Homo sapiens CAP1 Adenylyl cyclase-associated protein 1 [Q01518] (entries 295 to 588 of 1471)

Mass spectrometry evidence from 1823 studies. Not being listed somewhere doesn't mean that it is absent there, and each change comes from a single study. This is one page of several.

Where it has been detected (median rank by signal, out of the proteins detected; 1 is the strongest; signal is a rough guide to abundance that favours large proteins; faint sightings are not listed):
• SH-SY5Y cells; #190 of 7100 (16 studies, middle half 150 to 320)
• PLB-985 cells; #180 of 5900 (1 study)
• A375 cells; #170 of 5600 (16 studies, middle half 130 to 210)
• MEL202 R625G-DEG cells; #210 of 7900 (1 study)
• A549 cells (Homo sapiens with Simian adenovirus Y25 with Severe acute respiratory syndrome coronavirus 2); #190 of 6400 (1 study)
• CD4+ CAR-T cells; #170 of 5100 (1 study)
• BLM cells; #210 of 7700 (1 study)
• LPS141 cells; #210 of 8200 (1 study)
• 786-O cells; #95 of 1600 (3 studies, 82 to 100)
• pancreatic neuroendocrine neoplasm; #200 of 7000 (1 study)
• femoral artery; #140 of 3600 (1 study)
• astrocytes (Homo sapiens with Severe acute respiratory syndrome coronavirus 2); #180 of 5600 (1 study)
• BT-549 cells; #180 of 5900 (4 studies, 140 to 240)
• bone marrow; #150 of 3800 (2 studies, 79 to 220)
• ileum; #140 of 3500 (1 study)
• granulosa cells; #150 of 4000 (4 studies, 98 to 210)
• pancreatic cancer cells; #190 of 6300 (3 studies, 170 to 1300)
• midbrain organoids; #160 of 4400 (2 studies, 130 to 190)
• 143B cells; #160 of 4500 (1 study)
• HLE-B3 cells; #170 of 4600 (1 study)
• HMEC-1 cells; #140 of 3300 (1 study)
• NT2 cells; #190 of 6100 (2 studies, 91 to 290)
• CFPAC-1 cells; #110 of 2200 (2 studies, 97 to 130)
• WPMY-1 cells; #140 of 3100 (1 study)
• Hs 766T cells; #120 of 2400 (2 studies, 110 to 130)
• SNU-475 cells; #79 of 1000 (1 study)
• pleura; #180 of 5500 (1 study)
• DU145 cells; #200 of 6200 (2 studies, 140 to 250)
• KM12L4a cells; #190 of 5600 (1 study)
• Huh7 cells (Homo sapiens with SARS coronavirus); #200 of 6500 (1 study)
• MM.1S cells; #190 of 5600 (8 studies, middle half 120 to 220)
• MOLT-4 cells; #190 of 5600 (2 studies, 160 to 210)
• MUTZ-3 cells; #160 of 4200 (1 study)
• AML cells; #190 of 5800 (4 studies, 93 to 270)
• gingival crevicular fluid (Homo sapiens with microbial community); #120 of 2500 (1 study)
• gingival crevicular fluid; #75 of 880 (1 study)
• bladder cancer cell lines; #180 of 4900 (1 study)
• enteroids; #200 of 6300 (1 study)
• HFE cells; #100 of 1700 (1 study)
• carotid artery; #89 of 1200 (2 studies, 34 to 140)
• patient-derived tumoroids; #210 of 6600 (1 study)
• IMR-90 cells; #220 of 7500 (1 study)
• induced neurons; #200 of 5900 (5 studies, 4 to 400)
• HCC38 cells; #80 of 960 (1 study)
• lymph node; #120 of 2000 (1 study)
• KBM-7 cells; #230 of 7500 (1 study)
• nasal secretions; #97 of 1400 (1 study)
• trophoblast stem cells; #190 of 5200 (2 studies, 120 to 260)
• SUM159PT cells; #200 of 5600 (6 studies, 100 to 400)
• pancreatic ductal adenocarcinoma xenograft (Homo sapiens with Mus musculus); #140 of 2800 (1 study)
• iPSC-derived neurons; #220 of 6800 (6 studies, 160 to 720)
• lymphoblastoid cells; #160 of 3600 (2 studies, 96 to 220)
• SK-MEL-239 cells; #180 of 4700 (1 study)
• A549-hACE2 cells (Homo sapiens with Severe acute respiratory syndrome coronavirus 2); #220 of 6700 (1 study)
• A431 cells; #210 of 6200 (4 studies, 110 to 560)
• MDA-MB-231 cells; #170 of 4100 (40 studies, middle half 120 to 240)
• distal colon; #100 of 1600 (1 study)
• HCA2 fibroblasts; #120 of 2000 (1 study)
• T2 cells; #180 of 4700 (1 study)
• KM12 cells; #200 of 5500 (2 studies, 140 to 260)
• 451Lu cells; #170 of 4000 (1 study)
• prostate cancer organoids; #230 of 7100 (1 study)
• mammary xenograft tumor (Homo sapiens with Mus musculus); #240 of 8100 (1 study)
• brain microvascular endothelial cells; #190 of 4900 (5 studies, 140 to 280)
• RKO cells; #200 of 5600 (8 studies, middle half 170 to 220)
• macrophages; #160 of 3600 (2 studies, 39 to 290)
• HPNE cells; #140 of 2600 (2 studies, 70 to 210)
• HEL cells; #200 of 5500 (1 study)
• proximal colon; #110 of 1600 (1 study)
• valve interstitial cells; #240 of 7600 (1 study)
• A549-hACE2 cells; #220 of 6700 (1 study)
• pelvis; #200 of 5400 (1 study)
• nasal epithelium ALI culture (Homo sapiens with Severe acute respiratory syndrome coronavirus 2); #180 of 4300 (1 study)
• RMG-1 cells; #140 of 2500 (1 study)
• aortic valve; #170 of 3800 (1 study)
• Huh7 cells; #220 of 6500 (14 studies, middle half 110 to 370)
• pancreatic tumor stroma; #120 of 1900 (1 study)
• epithelium overlying fibroblastic foci; #140 of 2500 (1 study)
• tumor; #220 of 6200 (1 study)
• vertebra; #210 of 5700 (1 study)
• cartilage chondrocytes; #160 of 3100 (1 study)
• H9 embryonic stem cells; #190 of 4600 (1 study)
• umbilical vein endothelial cells; #180 of 4100 (6 studies, 130 to 410)
• OCI-Ly1 cells; #250 of 7900 (1 study)
• iPSC-derived cardiomyocyte differentiation culture; #190 of 4400 (1 study)
• nasal epithelium ALI culture; #190 of 4300 (1 study)
• DLD-1 cells; #190 of 4200 (8 studies, middle half 160 to 250)
• mesenchymal stem cells; #200 of 4800 (4 studies, 56 to 580)
• colon; #170 of 3500 (10 studies, middle half 150 to 210)
• MOLM-13 cells; #200 of 4800 (4 studies, 59 to 280)
• HGEK-16 gingival keratinocytes (Homo sapiens with Aggregatibacter aphrophilus with Aggregatibacter actinomycetemcomitans); #160 of 3300 (1 study)
• MIA PaCa-2 cells; #200 of 5000 (12 studies, middle half 120 to 260)
• sputum; #110 of 1400 (4 studies, 44 to 190)
• HCT116 cells; #210 of 5300 (33 studies, middle half 180 to 290)
• RD cells; #250 of 7700 (2 studies, 200 to 300)
• Huh7 cells (Homo sapiens with Severe acute respiratory syndrome coronavirus 2); #220 of 5900 (2 studies, 97 to 350)
• ECRF24 cells; #170 of 3300 (1 study)
• glioma stem cells; #240 of 7000 (3 studies, 110 to 1300)
• acute myeloid leukemia cells; #190 of 4300 (1 study)
• honeycomb cyst airway; #170 of 3500 (1 study)
• SeAx cells; #170 of 3500 (1 study)
• differentiated SH-SY5Y cells; #110 of 1300 (1 study)
• low-grade serous ovarian cancer cells; #170 of 3400 (1 study)
• HPDE cells; #150 of 2500 (1 study)
• terminal ileum; #120 of 1500 (1 study)
• brown adipocytes; #160 of 3100 (1 study)
• SiHa cells (Homo sapiens with Human papillomavirus type 16); #180 of 3900 (1 study)
• C3A cells; #170 of 3400 (1 study)
• colon submucosa/wall; #160 of 3000 (1 study)
• JSQ-3 cells; #170 of 3300 (1 study)
• mural thrombus; #120 of 1700 (1 study)
• hippocampal graft (Homo sapiens with Mus musculus); #260 of 7600 (1 study)
• lung; #170 of 3100 (11 studies, middle half 110 to 270)
• iPSC-derived astrocytes; #250 of 6800 (4 studies, 160 to 510)
• HGEK-16 gingival keratinocytes (Homo sapiens with Aggregatibacter aphrophilus); #180 of 3300 (1 study)
• glioblastoma; #180 of 3400 (8 studies, middle half 150 to 310)
• vestibular schwannoma; #71 of 530 (1 study)
• iPSC-derived midbrain progenitor cells; #250 of 6700 (1 study)
• U2OS cells; #210 of 4800 (20 studies, middle half 130 to 250)
• tumor pericytes; #230 of 5600 (1 study)
• stratum corneum; #180 of 3500 (1 study)
• retina; #200 of 4100 (2 studies, 160 to 240)
• melanoma; #260 of 7300 (3 studies, 160 to 450)
• OSU-CLL cells; #90 of 840 (1 study)
• KMS-34 cells; #210 of 4700 (1 study)
• A549 cells (Homo sapiens with Human adenovirus C serotype 5); #230 of 5600 (1 study)
• KG-1a cells; #240 of 6000 (1 study)
• MV4-11 cells; #250 of 6300 (6 studies, 49 to 2100)
• LS1034 cells; #280 of 7900 (1 study)
• colon organoids; #180 of 3300 (3 studies, 160 to 480)
• triple-negative breast cancer cells; #150 of 2300 (1 study)
• SU.86.86 cells; #280 of 7900 (1 study)
• HGEK-16 gingival keratinocytes; #180 of 3100 (1 study)
• HFE145 cells; #150 of 2400 (1 study)
• gastric cancer cell lines; #270 of 7500 (1 study)
• jejunal enterocytes; #250 of 6200 (1 study)
• HT-29 cells; #280 of 7500 (5 studies, 150 to 330)
• thyroid gland; #200 of 4000 (3 studies, 150 to 340)
• cytotrophoblast progenitor cells; #170 of 2900 (1 study)
• KM12SM cells; #260 of 6700 (1 study)
• BEAS-2B cells; #160 of 2500 (3 studies, 94 to 170)
• NB4 cells; #230 of 4900 (2 studies, 160 to 290)
• oral squamous cell carcinoma tissue; #140 of 1700 (1 study)
• Caki-1 cells; #150 of 2200 (3 studies, 89 to 160)
• 1321N1 cells; #340 of 11000 (1 study)
• KG-1 cells; #260 of 6000 (1 study)
• K562 cells; #250 of 5800 (23 studies, middle half 190 to 380)
• H1792 cells; #180 of 2900 (1 study)
• placenta; #130 of 1600 (3 studies, 130 to 210)
• myospheres; #170 of 2500 (1 study)
• dentate gyrus; #230 of 4900 (1 study)
• neural stem cell spheroids; #170 of 2600 (1 study)
• Ishikawa cells; #250 of 5400 (2 studies, 140 to 360)
• SUIT-2 cells; #160 of 2300 (2 studies, 120 to 210)
• melanoma tumor; #180 of 2700 (1 study)
• A375R cells; #260 of 5600 (1 study)
• osteosarcoma cells; #290 of 7100 (1 study)
• astrocytes; #220 of 4000 (3 studies, 88 to 230)
• KURAMOCHI cells; #240 of 5100 (1 study)
• vertebral bone marrow; #95 of 760 (1 study)
• Huh-7 Lunet cells; #180 of 2700 (1 study)
• HL-60 cells; #210 of 3800 (5 studies, 120 to 420)
• colorectal cancer organoids; #240 of 4600 (4 studies, 160 to 510)
• testicular peritubular cells; #120 of 1200 (1 study)
• Caco-2 cells (Homo sapiens with Severe acute respiratory syndrome coronavirus 2); #250 of 5100 (4 studies, 210 to 360)
• myotubes; #180 of 2500 (3 studies, 160 to 370)
• epidermis; #160 of 2100 (4 studies, 100 to 400)
• 293T cells (Homo sapiens with Severe acute respiratory syndrome coronavirus 2); #310 of 7600 (1 study)
• BT40 cells; #240 of 4600 (1 study)
• MDA-MB-231-LM2 cells; #270 of 5600 (1 study)
• H226 cells; #200 of 3100 (1 study)
• C1R cells; #170 of 2200 (1 study)
• OE19 cells; #200 of 3200 (1 study)
• pancreatic β-like cell spheroids; #170 of 2400 (1 study)
• SCC61 cells; #210 of 3300 (1 study)
• HCC827 cells; #240 of 4500 (2 studies, 170 to 310)
• bronchoalveolar lavage fluid; #160 of 1800 (5 studies, 110 to 200)
• giant cell tumor of bone cells; #300 of 7000 (1 study)
• H4 neuroglioma cells; #210 of 3500 (1 study)
• PNT1A cells; #260 of 5300 (1 study)
• iris; #190 of 2800 (1 study)
• ML-2 cells; #280 of 5800 (1 study)
• NCI-H1975 cells; #270 of 5500 (2 studies, 220 to 320)
• anus; #180 of 2600 (1 study)
• PC-3 cells; #280 of 5800 (10 studies, middle half 230 to 440)
• naive pluripotent stem cells; #240 of 4300 (1 study)
• Flp-In T-REx 293 cells; #330 of 8300 (1 study)
• astrocytes (Homo sapiens with Human immunodeficiency virus 1 with Severe acute respiratory syndrome coronavirus 2); #270 of 5600 (1 study)
• embryonic stem cells; #310 of 7100 (6 studies, 220 to 1100)
• paraganglioma; #220 of 3500 (1 study)
• upper respiratory tract swabs (Homo sapiens with Severe acute respiratory syndrome coronavirus 2); #130 of 1200 (1 study)
• Huh7 cells (Homo sapiens with MERS coronavirus); #310 of 6900 (1 study)
• thrombus; #160 of 1800 (2 studies, 55 to 260)
• PC-3 and PC-3M cells; #190 of 2600 (1 study)
• temporal cortex; #260 of 4800 (2 studies, 150 to 360)
• LP-1 cells; #340 of 8100 (1 study)
• HAP1 cells; #320 of 7100 (10 studies, middle half 290 to 370)
• ACHN cells; #220 of 3400 (1 study)
• pluripotent stem cell-derived neurons; #240 of 4100 (1 study)
• H1688 cells; #180 of 2200 (1 study)
• HepAD38 cells; #250 of 4400 (1 study)
• UMRC-2 cells; #180 of 2400 (1 study)
• Jurkat cells; #280 of 5600 (19 studies, middle half 200 to 420)
• adrenal medulla; #190 of 2400 (1 study)
• DKFZ-BT66 cells; #290 of 5700 (1 study)
• KM12C cells; #310 of 6800 (1 study)
• 2-cell embryo; #300 of 6100 (1 study)
• A549 cells; #300 of 6200 (33 studies, middle half 210 to 390)
• sonicate fluid; #170 of 1900 (2 studies, 160 to 180)
• Calu-3 cells; #330 of 7400 (2 studies, 100 to 560)
• meningioma; #130 of 1100 (3 studies, 95 to 220)
• HEK293A cells; #260 of 4400 (1 study)
• epidermis of skin equivalent; #240 of 3700 (1 study)
• seminal vesicle; #170 of 1800 (1 study)
• testis; #240 of 3900 (2 studies, 210 to 280)
• premotor cortex; #240 of 3700 (1 study)
• colon goblet cells; #320 of 6800 (1 study)
• OPM-2 cells; #360 of 8100 (1 study)
• umbilical artery; #89 of 500 (1 study)
• lymph node perfusate; #150 of 1500 (1 study)
• OVCAR-8 cells; #310 of 6000 (3 studies, 290 to 320)
• neural progenitor cells; #300 of 5700 (5 studies, 210 to 570)
• A549 cells (Homo sapiens with Influenza A virus); #340 of 7100 (4 studies, 200 to 1300)
• intrahepatic cholangiocarcinoma cell lines; #210 of 2700 (1 study)
• BT-20 cells; #310 of 6000 (2 studies, 280 to 350)
• SK-OV-3 cells; #250 of 3900 (5 studies, 89 to 460)
• RERF-LC-KJ cells; #230 of 3300 (1 study)
• HSMM-C3 cells; #260 of 4100 (1 study)
• tear fluid; #190 of 2100 (8 studies, middle half 160 to 190)
• LGG275 astrocytoma cells; #300 of 5300 (1 study)
• ovarian carcinoma; #270 of 4400 (1 study)
• prostate; #210 of 2500 (5 studies, 130 to 1000)
• synovial fibroblasts; #190 of 2200 (3 studies, 100 to 470)
• visceral adipose tissue; #200 of 2300 (3 studies, 150 to 260)
• H4 cells; #300 of 5100 (1 study)
• CaOV3 cells; #300 of 5000 (1 study)
• kidney tubulointerstitium; #340 of 6800 (1 study)
• iPSC-derived neural cells; #380 of 8300 (1 study)
• left atrium; #300 of 5300 (1 study)
• tear fluid and conjunctival cells; #140 of 1100 (1 study)
• hematopoietic stem cells; #250 of 3500 (1 study)
• frontal lobe; #230 of 3000 (1 study)
• embryoid bodies; #360 of 7200 (1 study)
• SW1710 cells; #210 of 2500 (1 study)
• Huh1 cells; #330 of 5900 (2 studies, 240 to 410)
• dermal interstitial fluid; #150 of 1300 (1 study)
• iPSC-derived cardioids; #290 of 4600 (1 study)
• LM3 cells; #310 of 5300 (1 study)
• SW480 and SW620 cells; #260 of 3700 (1 study)
• wound fluid; #120 of 750 (1 study)
• NCI-H929 cells; #400 of 8500 (1 study)
• articular chondrocytes; #270 of 4000 (2 studies, 81 to 460)
• Caki-2 cells; #200 of 2100 (2 studies, 170 to 220)
• BeWo b30 cells; #270 of 4000 (1 study)
• jejunal mucosa; #350 of 6400 (1 study)
• A549 cells (Homo sapiens with Influenza B virus); #320 of 5300 (1 study)
• iPSC-derived dopaminergic neurons; #410 of 8800 (1 study)
• RC-K8 cells; #380 of 7800 (1 study)
• induced pluripotent stem cells; #360 of 7000 (20 studies, middle half 250 to 460)
• nasal mucosa; #210 of 2400 (2 studies, 120 to 300)
• cortical neurons; #200 of 2200 (1 study)
• A549 cells (Homo sapiens with Severe acute respiratory syndrome coronavirus 2); #280 of 4100 (4 studies, 180 to 430)
• germinal vesicle oocytes; #340 of 6000 (1 study)
• glomerulus; #170 of 1400 (5 studies, 120 to 250)
• Caco-2 cells; #300 of 4500 (7 studies, 220 to 440)
• breast tumor; #250 of 3200 (9 studies, middle half 190 to 630)
• MCF10A cells; #260 of 3400 (11 studies, middle half 220 to 370)
• SEM cells; #400 of 8100 (1 study)
• H292 cells; #180 of 1700 (1 study)
• 293T cells; #320 of 5400 (2 studies, 310 to 340)
• alveoli; #170 of 1400 (1 study)
• appendix; #200 of 2000 (1 study)
• ABC-1 cells; #260 of 3300 (1 study)
• BT-474 cells; #340 of 5800 (4 studies, 260 to 490)
• placental villi; #250 of 3200 (1 study)
• urothelial tumor cells; #270 of 3700 (1 study)
• glomeruli; #180 of 1600 (3 studies, 86 to 200)
• KYSE-270 cells; #410 of 8300 (1 study)
• gingiva; #170 of 1400 (1 study)
• hepatic progenitor cells; #260 of 3400 (1 study)
• urothelial tumoroids; #280 of 3800 (1 study)
• HMy2.C1R cells; #400 of 7700 (1 study)
• C-28/I2 cells; #280 of 3800 (1 study)
• pelvis bone marrow; #340 of 5500 (1 study)
• uterosacral ligament; #140 of 870 (1 study)
• placental villi (Homo sapiens with Zika virus); #260 of 3200 (1 study)
• hepatocyte-like cells; #260 of 3300 (1 study)
• HepG2 cells; #350 of 5700 (22 studies, middle half 200 to 430)
• subcutaneous adipose tissue; #260 of 3100 (4 studies, 170 to 510)
• anterior lens capsule; #340 of 5500 (1 study)
• endothelial cells; #240 of 2700 (2 studies, 63 to 420)
• iPSC-derived cortical neurons; #340 of 5500 (2 studies, 310 to 380)
• MDA-MB-436 cells; #190 of 1600 (1 study)
• cortical organoids; #320 of 4800 (5 studies, 170 to 440)